**APLP1 (Amyloid beta like protein 1), Sus scrofa [A0A287AVP9]**

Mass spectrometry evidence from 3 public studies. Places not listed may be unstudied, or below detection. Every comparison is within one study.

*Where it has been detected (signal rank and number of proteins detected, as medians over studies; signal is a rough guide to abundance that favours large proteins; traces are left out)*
cerebrospinal fluid: no. 39 of 740 (1 study)
pituitary gland: no. 1300 of 6400 (1 study)
caudate nucleus: no. 1900 of 5100 (1 study)
cerebral cortex: no. 2300 of 4600 (1 study)
anterior pituitary cells: no. 3600 of 6400 (1 study)